## Equus caballus TARS1, threonine--tRNA ligase

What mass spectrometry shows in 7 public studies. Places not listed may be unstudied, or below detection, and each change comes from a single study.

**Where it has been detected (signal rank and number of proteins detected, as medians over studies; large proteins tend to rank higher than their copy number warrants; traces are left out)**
  myofibroblasts  no. 160 of 3200 (1 study)
  uterine fluid  no. 120 of 360 (1 study)
  yolk sac fluid  no. 300 of 660 (1 study)
  common digital extensor tendon  no. 1100 of 3800 (1 study)
  endometrium  no. 820 of 2000 (1 study)
  deep digital flexor tendon  no. 1100 of 3900 (1 study)
  superficial digital flexor tendon  no. 1400 of 4600 (1 study)
  articular cartilage  no. 1200 of 3000 (1 study)
  left atrium  no. 1500 of 2800 (2 studies, 1300 to 1700)
  right atrium  no. 1700 of 3000 (1 study)
  left ventricle  no. 1600 of 2700 (1 study)